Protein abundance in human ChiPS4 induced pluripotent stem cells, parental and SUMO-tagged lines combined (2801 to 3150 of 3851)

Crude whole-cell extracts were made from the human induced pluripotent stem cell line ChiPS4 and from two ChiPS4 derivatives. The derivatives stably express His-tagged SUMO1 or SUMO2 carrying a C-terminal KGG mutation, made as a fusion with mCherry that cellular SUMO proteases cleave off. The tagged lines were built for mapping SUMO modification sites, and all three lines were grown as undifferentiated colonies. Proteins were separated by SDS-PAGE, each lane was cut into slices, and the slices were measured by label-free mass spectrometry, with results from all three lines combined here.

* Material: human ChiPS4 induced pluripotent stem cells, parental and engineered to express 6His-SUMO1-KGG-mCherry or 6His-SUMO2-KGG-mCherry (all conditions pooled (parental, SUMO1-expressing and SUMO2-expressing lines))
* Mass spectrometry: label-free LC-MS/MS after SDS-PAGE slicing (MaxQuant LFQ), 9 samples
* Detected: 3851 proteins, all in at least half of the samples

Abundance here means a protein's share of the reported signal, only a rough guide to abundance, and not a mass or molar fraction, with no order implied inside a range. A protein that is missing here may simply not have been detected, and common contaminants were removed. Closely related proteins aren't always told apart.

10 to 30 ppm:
* AAK1 – AP2-associated protein kinase 1
* AAMDC – Mth938 domain-containing protein
* AATF – Protein AATF
* ABHD17B – Alpha/beta hydrolase domain-containing protein 17B
* ABT1 – Activator of basal transcription 1
* ACBD6 – Acyl-CoA-binding domain-containing protein 6
* ACOT8 – Acyl-coenzyme A thioesterase 8
* ACY1 – Aminoacylase-1
* ADD2 – Beta-adducin
* ADO – 2-aminoethanethiol dioxygenase
* AFG2A – ATPase family gene 2 protein homolog A
* AGK – Acylglycerol kinase, mitochondrial
* AIP – AH receptor-interacting protein
* AKAP8 – A-kinase anchor protein 8
* AMPD2 – AMP deaminase 2
* ANAPC7 – Anaphase-promoting complex subunit 7
* APIP – Methylthioribulose-1-phosphate dehydratase
* ARHGEF16 – Rho guanine nucleotide exchange factor 16
* ARHGEF7 – Rho guanine nucleotide exchange factor 7
* ARIH2 – E3 ubiquitin-protein ligase ARIH2
* ARL8A – ADP-ribosylation factor-like protein 8A
* ARMC10 – Armadillo repeat-containing protein 10
* ASAH1 – Acid ceramidase
* ASCC1 – Activating signal cointegrator 1 complex subunit 1
* ASPSCR1 – Tether containing UBX domain for GLUT4
* ATAD1 – Outer mitochondrial transmembrane helix translocase
* ATG4B – Cysteine protease ATG4B
* ATP2B1/ATP2B4 – Plasma membrane calcium-transporting ATPase 1
* ATP6V0A1 – V-type proton ATPase 116 kDa subunit a 1
* ATP6V0D1 – V-type proton ATPase subunit d 1
* ATP6V1F – V-type proton ATPase subunit F
* AURKA – Aurora kinase A
* BAIAP2L1 – BAR/IMD domain-containing adapter protein 2-like 1
* BCAM – Basal cell adhesion molecule
* BCL10 – B-cell lymphoma/leukemia 10
* BCL2L12 – Bcl-2-like protein 12
* BCR – Breakpoint cluster region protein
* BOD1L1 – Biorientation of chromosomes in cell division protein 1-like 1
* BRI3BP – BRI3-binding protein
* C9orf78 – Splicing factor C9orf78
* CAMLG – Guided entry of tail-anchored proteins factor CAMLG
* CASTOR2 – Cytosolic arginine sensor for mTORC1 subunit 2
* CCDC117 – Coiled-coil domain-containing protein 117
* CCDC43 – Coiled-coil domain-containing protein 43
* CCNK – Cyclin-K
* CD276 – CD276 antigen
* CDCA3 – Cell division cycle-associated protein 3
* CDH2 – Cadherin-2
* CDK5RAP3 – CDK5 regulatory subunit-associated protein 3
* CDKN2AIP – CDKN2A-interacting protein
* CEP43 – Centrosomal protein 43
* CFAP20 – Cilia- and flagella-associated protein 20
* CHAMP1 – Chromosome alignment-maintaining phosphoprotein 1
* CHKA – Choline kinase alpha
* CHMP1B – Charged multivesicular body protein 1b
* CHMP2A – Charged multivesicular body protein 2a
* CIAO2A – Cytosolic iron-sulfur assembly component 2A
* CIP2A – Protein CIP2A
* CKS2 – Cyclin-dependent kinases regulatory subunit 2
* CLASP2 – CLIP-associating protein 2
* CLTB – Clathrin light chain B
* CNOT2 – CCR4-NOT transcription complex subunit 2
* CNOT3 – CCR4-NOT transcription complex subunit 3
* COASY – Bifunctional coenzyme A synthase
* COBL – Protein cordon-bleu
* COL1A2 – Collagen alpha-2(I) chain
* COL4A2 – Collagen alpha-2(IV) chain
* COMMD8 – COMM domain-containing protein 8
* COQ5 – 2-methoxy-6-polyprenyl-1,4-benzoquinol methylase, mitochondrial
* COQ9 – Ubiquinone biosynthesis protein COQ9, mitochondrial
* CRYM – Ketimine reductase mu-crystallin
* CTBP1 – C-terminal-binding protein 1
* CTCF – Transcriptional repressor CTCF
* CTDP1 – RNA polymerase II subunit A C-terminal domain phosphatase
* CUL4A – Cullin-4A
* DCXR – L-xylulose reductase
* DDX49 – Probable ATP-dependent RNA helicase DDX49
* DDX51 – ATP-dependent RNA helicase DDX51
* DHODH – Dihydroorotate dehydrogenase (quinone), mitochondrial
* DHRS7 – Dehydrogenase/reductase SDR family member 7
* DHX38 – Pre-mRNA-splicing factor ATP-dependent RNA helicase PRP16
* DLG3 – Disks large homolog 3
* DST – Dystonin
* DVL2 – Segment polarity protein dishevelled homolog DVL-2
* ECT2 – Protein ECT2
* EEF1A2 – Elongation factor 1-alpha 2
* EHMT2 – Histone-lysine N-methyltransferase EHMT2
* EP300 – Histone acetyltransferase p300
* ERC1 – ELKS/Rab6-interacting/CAST family member 1
* ERCC2 – General transcription and DNA repair factor IIH helicase subunit XPD
* ETHE1 – Persulfide dioxygenase ETHE1, mitochondrial
* FAM120A – Constitutive coactivator of PPAR-gamma-like protein 1
* FBLIM1 – Filamin-binding LIM protein 1
* FBXO22 – F-box only protein 22
* FHL2 – Four and a half LIM domains protein 2
* FXN – Frataxin, mitochondrial
* FXR2 – RNA-binding protein FXR2
* GABARAPL2 – Gamma-aminobutyric acid receptor-associated protein-like 2
* GBF1 – Golgi-specific brefeldin A-resistance guanine nucleotide exchange factor 1
* GCLM – Glutamate--cysteine ligase regulatory subunit
* GCSH – Glycine cleavage system H protein, mitochondrial
* GEMIN2 – Gem-associated protein 2
* GEMIN8 – Gem-associated protein 8
* GGA2 – ADP-ribosylation factor-binding protein GGA2
* GGPS1 – Geranylgeranyl pyrophosphate synthase
* GHITM – Growth hormone-inducible transmembrane protein
* GIGYF1 – GRB10-interacting GYF protein 1
* GINS1 – DNA replication complex GINS protein PSF1
* GLA – Alpha-galactosidase A
* GLB1 – Beta-galactosidase
* GMNN – Geminin
* GMPPB – Mannose-1-phosphate guanylyltransferase catalytic subunit beta
* GNAS – Guanine nucleotide-binding protein G(s) subunit alpha isoforms short
* GNL3L – Guanine nucleotide-binding protein-like 3-like protein
* GOLGA2 – Golgin subfamily A member 2
* GOLGB1 – Golgin subfamily B member 1
* GOSR1 – Golgi SNAP receptor complex member 1
* GOSR2 – Golgi SNAP receptor complex member 2
* GPT2 – Alanine aminotransferase 2
* GRB7 – Growth factor receptor-bound protein 7
* GRIPAP1 – GRIP1-associated protein 1
* GSK3B – Glycogen synthase kinase-3 beta
* GUK1 – Guanylate kinase
* HACL1 – 2-hydroxyacyl-CoA lyase 1
* HAUS6 – HAUS augmin-like complex subunit 6
* HBS1L – HBS1-like protein
* HERC4 – Probable E3 ubiquitin-protein ligase HERC4
* HERC5 – E3 ISG15--protein ligase HERC5
* HGS – Hepatocyte growth factor-regulated tyrosine kinase substrate
* HIP1R – Huntingtin-interacting protein 1-related protein
* HMGCL – Hydroxymethylglutaryl-CoA lyase, mitochondrial
* HMGN4 – High mobility group nucleosome-binding domain-containing protein 4
* HNRNPLL – Heterogeneous nuclear ribonucleoprotein L-like
* HOOK1 – Protein Hook homolog 1
* IGBP1 – Immunoglobulin-binding protein 1
* INA – Alpha-internexin
* INTS3 – Integrator complex subunit 3
* IPO8 – Importin-8
* ISG15 – Ubiquitin-like protein ISG15
* ITM2B – Integral membrane protein 2B
* ITM2C – Integral membrane protein 2C
* KCMF1 – E3 ubiquitin-protein ligase KCMF1
* KCTD10 – BTB/POZ domain-containing adapter for CUL3-mediated RhoA degradation protein 3
* KIF15 – Kinesin-like protein KIF15
* KLHL7 – Kelch-like protein 7
* KNSTRN – Small kinetochore-associated protein
* KRR1 – KRR1 small subunit processome component homolog
* KYAT3 – Kynurenine--oxoglutarate transaminase 3
* LACTB2 – Endoribonuclease LACTB2
* LANCL1 – Glutathione S-transferase LANCL1
* LARP4B – La-related protein 4B
* LEFTY1/LEFTY2 – Left-right determination factor 1
* LEO1 – RNA polymerase-associated protein LEO1
* LLGL2 – LLGL scribble cell polarity complex component 2
* LMCD1 – LIM and cysteine-rich domains protein 1
* LRRC20 – Leucine-rich repeat-containing protein 20
* LYRM4 – LYR motif-containing protein 4
* MAD1L1 – Mitotic spindle assembly checkpoint protein MAD1
* MAN2A1 – Alpha-mannosidase 2
* MAP2K6 – Dual specificity mitogen-activated protein kinase kinase 6
* MAPK3 – Mitogen-activated protein kinase 3
* MASTL – Serine/threonine-protein kinase greatwall
* MCRIP2 – MAPK regulated corepressor interacting protein 2
* MED18 – Mediator of RNA polymerase II transcription subunit 18
* MED20 – Mediator of RNA polymerase II transcription subunit 20
* METTL16 – RNA N(6)-adenosine-methyltransferase METTL16
* MLF2 – Myeloid leukemia factor 2
* MMP14 – Matrix metalloproteinase-14
* MORC2 – ATPase MORC2
* MRI1 – Methylthioribose-1-phosphate isomerase
* MRPL27 – Large ribosomal subunit protein bL27m
* MRPL34 – Large ribosomal subunit protein bL34m
* MRPS15 – Small ribosomal subunit protein uS15m
* MRPS24 – Small ribosomal subunit protein uS3m
* MRPS30 – Large ribosomal subunit protein mL65
* MRPS5 – Small ribosomal subunit protein uS5m
* MSH3 – DNA mismatch repair protein Msh3
* MZT2B – Mitotic-spindle organizing protein 2B
* NCBP2AS2 – Protein NCBP2AS2
* NCDN – Neurochondrin
* NDUFAF4 – NADH dehydrogenase [ubiquinone] 1 alpha subcomplex assembly factor 4
* NDUFB8 – NADH dehydrogenase [ubiquinone] 1 beta subcomplex subunit 8, mitochondrial
* NDUFS5 – NADH dehydrogenase [ubiquinone] iron-sulfur protein 5
* NECAP2 – Adaptin ear-binding coat-associated protein 2
* NEDD4L – E3 ubiquitin-protein ligase NEDD4-like
* NFS1 – Cysteine desulfurase
* NOL7 – U3 small nucleolar RNA-associated protein NOL7
* NOM1 – Nucleolar MIF4G domain-containing protein 1
* NUDCD3 – NudC domain-containing protein 3
* NUDT9 – ADP-ribose pyrophosphatase, mitochondrial
* NUP58 – Nucleoporin p58/p45
* NVL – Nuclear valosin-containing protein-like
* ORC6 – Origin recognition complex subunit 6
* OSBPL10 – Oxysterol-binding protein-related protein 10
* OXCT1 – Succinyl-CoA:3-ketoacid coenzyme A transferase 1, mitochondrial
* PAAF1 – Proteasomal ATPase-associated factor 1
* PALLD – Palladin
* PARL – Presenilin-associated rhomboid-like protein, mitochondrial
* PARN – Poly(A)-specific ribonuclease PARN
* PARVA – Alpha-parvin
* PAXX – Protein PAXX
* PBRM1 – Protein polybromo-1
* PCDH1 – Protocadherin-1
* PCSK9 – Proprotein convertase subtilisin/kexin type 9
* PDCD2L – Programmed cell death protein 2-like
* PDCL – Phosducin-like protein
* PDP1 – [Pyruvate dehydrogenase [acetyl-transferring]]-phosphatase 1, mitochondrial
* PFDN6 – Prefoldin subunit 6
* PHPT1 – 14 kDa phosphohistidine phosphatase
* PIR – Pirin
* PKN1 – Serine/threonine-protein kinase N1
* PLBD2 – Putative phospholipase B-like 2
* PLOD1 – Procollagen-lysine,2-oxoglutarate 5-dioxygenase 1
* PNKP – Bifunctional polynucleotide phosphatase/kinase
* POLR1B – DNA-directed RNA polymerase I subunit RPA2
* POLR3G – DNA-directed RNA polymerase III subunit RPC7
* POM121/POM121C – Nuclear envelope pore membrane protein POM 121
* POP4 – Ribonuclease P protein subunit p29
* POP5 – Ribonuclease P/MRP protein subunit POP5
* POU2F1/POU2F3 – POU domain, class 2, transcription factor 1
* PPIC – Peptidyl-prolyl cis-trans isomerase C
* PPP1R10 – Serine/threonine-protein phosphatase 1 regulatory subunit 10
* PPP3CA – Protein phosphatase 3 catalytic subunit alpha
* PRAF2 – PRA1 family protein 2
* PRKACB – cAMP-dependent protein kinase catalytic subunit beta
* PRKAR1A – cAMP-dependent protein kinase type I-alpha regulatory subunit
* PRMT3 – Protein arginine N-methyltransferase 3
* PROCR – Endothelial protein C receptor
* PRPS2 – Ribose-phosphate pyrophosphokinase 2
* PRR14L – Protein PRR14L
* PRXL2A – Peroxiredoxin-like 2A
* PSMD10 – 26S proteasome non-ATPase regulatory subunit 10
* PTPMT1 – Phosphatidylglycerophosphatase and protein-tyrosine phosphatase 1
* PTPN1 – Tyrosine-protein phosphatase non-receptor type 1
* PTPN2 – Tyrosine-protein phosphatase non-receptor type 2
* PTPN6 – Tyrosine-protein phosphatase non-receptor type 6
* Q6ZSR9 – Uncharacterized protein FLJ45252
* RAB11FIP1 – Rab11 family-interacting protein 1
* RAB3GAP1 – Rab3 GTPase-activating protein catalytic subunit
* RAB4A – Ras-related protein Rab-4A
* RAB8B – Ras-related protein Rab-8B
* RAI14 – Ankycorbin
* RBBP5 – Retinoblastoma-binding protein 5
* RBM22 – Pre-mRNA-splicing factor RBM22
* RBPJ – Recombining binding protein suppressor of hairless
* RCOR2 – REST corepressor 2
* REPS1 – RalBP1-associated Eps domain-containing protein 1
* RMDN3 – Regulator of microtubule dynamics protein 3
* RNASET2 – Ribonuclease T2
* RPIA – Ribose-5-phosphate isomerase
* RPP38 – Ribonuclease P protein subunit p38
* RPUSD2 – Pseudouridylate synthase RPUSD2
* RRAGA/RRAGB – Ras-related GTP-binding protein A
* RRAS – Ras-related protein R-Ras
* RWDD4 – RWD domain-containing protein 4
* SAP30 – Histone deacetylase complex subunit SAP30
* SCLY – Selenocysteine lyase
* SCYL2 – SCY1-like protein 2
* SEC24D – Protein transport protein Sec24D
* SEC62 – Translocation protein SEC62
* SEPTIN6 – Septin-6
* SH3BGRL2 – SH3 domain-binding glutamic acid-rich-like protein 2
* SHMT1 – Serine hydroxymethyltransferase, cytosolic
* SIRT5 – NAD-dependent protein deacylase sirtuin-5, mitochondrial
* SKA1 – SKA complex subunit 1
* SKIC3 – Superkiller complex protein 3
* SLC30A9 – Proton-coupled zinc antiporter SLC30A9, mitochondrial
* SLC4A1AP – Kanadaptin
* SLK – STE20-like serine/threonine-protein kinase
* SMAD2/SMAD3 – Mothers against decapentaplegic homolog 2
* SMARCD2 – SWI/SNF-related matrix-associated actin-dependent regulator of chromatin subfamily D member 2
* SORBS1 – Sorbin and SH3 domain-containing protein 1
* SORT1 – Sortilin
* SPAG5 – Sperm-associated antigen 5
* SQSTM1 – Sequestosome-1
* SRA1 – Steroid receptor RNA activator 1
* SRXN1 – Sulfiredoxin-1
* SSU72 – RNA polymerase II subunit A C-terminal domain phosphatase SSU72
* STAM – Signal transducing adapter molecule 1
* STAU2 – Double-stranded RNA-binding protein Staufen homolog 2
* STK24 – Serine/threonine-protein kinase 24
* STRIP1 – Striatin-interacting protein 1
* SUGP1 – SURP and G-patch domain-containing protein 1
* SUN1 – SUN domain-containing protein 1
* SURF2 – Surfeit locus protein 2
* SYF2 – Pre-mRNA-splicing factor SYF2
* TAF10 – Transcription initiation factor TFIID subunit 10
* TAMM41 – Phosphatidate cytidylyltransferase, mitochondrial
* TARS2 – Threonine--tRNA ligase, mitochondrial
* TBC1D5 – TBC1 domain family member 5
* TBL1XR1 – F-box-like/WD repeat-containing protein TBL1XR1
* TDP2 – Tyrosyl-DNA phosphodiesterase 2
* TGOLN2 – Trans-Golgi network integral membrane protein 2
* THOC1 – THO complex subunit 1
* TIMELESS – Protein timeless homolog
* TIMM22 – Mitochondrial import inner membrane translocase subunit Tim22
* TLE3 – Transducin-like enhancer protein 3
* TLN2 – Talin-2
* TMED4 – Transmembrane emp24 domain-containing protein 4
* TMEM214 – Transmembrane protein 214
* TMTC3 – Protein O-mannosyl-transferase TMTC3
* TOM1 – Target of Myb1 membrane trafficking protein
* TPMT – Thiopurine S-methyltransferase
* TRAF2 – TNF receptor-associated factor 2
* TRAPPC1 – Trafficking protein particle complex subunit 1
* TRMT1L – tRNA (guanine(27)-N(2))-dimethyltransferase
* TRMT5 – tRNA (guanine(37)-N(1))-methyltransferase
* TRMT6 – tRNA (adenine(58)-N(1))-methyltransferase non-catalytic subunit TRM6
* TSG101 – Tumor susceptibility gene 101 protein
* TTC19 – Tetratricopeptide repeat protein 19, mitochondrial
* TTC27 – Tetratricopeptide repeat protein 27
* TTC4 – Tetratricopeptide repeat protein 4
* TTI1 – TELO2-interacting protein 1 homolog
* TUBA1C – Tubulin alpha-1C chain
* TUSC2 – Tumor suppressor candidate 2
* UBE2A – Ubiquitin-conjugating enzyme E2 A
* UBE2E3 – Ubiquitin-conjugating enzyme E2 E3
* UBE2H – Ubiquitin-conjugating enzyme E2 H
* UBL7 – Ubiquitin-like protein 7
* UBXN4 – UBX domain-containing protein 4
* UCHL5 – Ubiquitin carboxyl-terminal hydrolase isozyme L5
* UFSP2 – Ufm1-specific protease 2
* UPF2 – Regulator of nonsense transcripts 2
* URB1 – Nucleolar pre-ribosomal-associated protein 1
* URB2 – Unhealthy ribosome biogenesis protein 2 homolog
* USP8 – Ubiquitin carboxyl-terminal hydrolase 8
* UXS1 – UDP-glucuronic acid decarboxylase 1
* VAC14 – Protein VAC14 homolog
* VGF – Neurosecretory protein VGF
* VKORC1L1 – Vitamin K epoxide reductase complex subunit 1-like protein 1
* VPS4A – Vacuolar protein sorting-associated protein 4A
* WAPL – Wings apart-like protein homolog
* WASHC5 – WASH complex subunit 5
* WDR44 – WD repeat-containing protein 44
* WDR46 – WD repeat-containing protein 46
* WDR6 – tRNA (34-2'-O)-methyltransferase regulator WDR6
* WDR70 – WD repeat-containing protein 70
* WNK1 – Serine/threonine-protein kinase WNK1
* WTAP – Pre-mRNA-splicing regulator WTAP
* YEATS4 – YEATS domain-containing protein 4
* ZBTB8OS – Protein archease
* ZC3H13 – Zinc finger CCCH domain-containing protein 13
* ZC3H7B – Zinc finger CCCH domain-containing protein 7B
* ZCRB1 – Zinc finger CCHC-type and RNA-binding motif-containing protein 1
* ZFAND5 – AN1-type zinc finger protein 5
* ZGPAT – Zinc finger CCCH-type with G patch domain-containing protein
* ZNF217 – Zinc finger protein 217
* ZNF462 – Zinc finger protein 462
* ZRANB2 – Zinc finger Ran-binding domain-containing protein 2
* ZWINT – Outer kinetochore KNL1 complex subunit ZWINT